Title: TIMM8B Translocase of inner mitochondrial membrane 8 homolog B, Chlorocebus sabaeus [A0A0D9S2Y2]

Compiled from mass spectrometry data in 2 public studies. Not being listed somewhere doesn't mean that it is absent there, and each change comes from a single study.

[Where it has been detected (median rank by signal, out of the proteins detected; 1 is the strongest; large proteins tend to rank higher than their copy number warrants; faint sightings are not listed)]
COS-7 cells — rank 2900 of 7900 (1 study)
Vero E6 cells — rank 2600 of 6100 (1 study)
Vero E6 cells (Chlorocebus sabaeus with Severe acute respiratory syndrome coronavirus 2) — rank 3600 of 6100 (1 study)

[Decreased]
SARS-CoV-2 infection (24 h) vs mock, in Vero E6 African green monkey kidney cells: 1.6-fold (n=3)